Zymomonas mobilis ZMO1748, Transcriptional regulator, ArsR family

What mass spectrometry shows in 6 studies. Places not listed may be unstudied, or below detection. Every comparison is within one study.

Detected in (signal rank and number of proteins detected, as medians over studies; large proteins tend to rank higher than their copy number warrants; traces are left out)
cultured cells — rank 950 of 1600 (5 studies, 760 to 1000)

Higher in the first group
minimal vs rich medium, anaerobic, growth phase — Zymomonas mobilis ZM4 cells grown in minimal medium with glucose vs Zymomonas mobilis ZM4 cells grown in rich medium with glucose — 1.6-fold (n=3)
25% hydrolysate vs minimal medium — Zymomonas mobilis ZM4 cultures grown anaerobically — 1.5-fold (n=3)
50% hydrolysate vs minimal medium — Zymomonas mobilis ZM4 cultures grown anaerobically — 1.7-fold (n=3)

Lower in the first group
sucrose-adapted growth vs glucose growth — extracellular fraction (culture supernatant) of Zymomonas mobilis ZM4 expressing Caulobacter crescentus glycosyl hydrolase GH3 — quantified only in glucose (n=3)
aerobic vs anaerobic growth, rich medium, stationary phase — Zymomonas mobilis ZM4 cells grown in rich medium with glucose — 1.6-fold (n=3)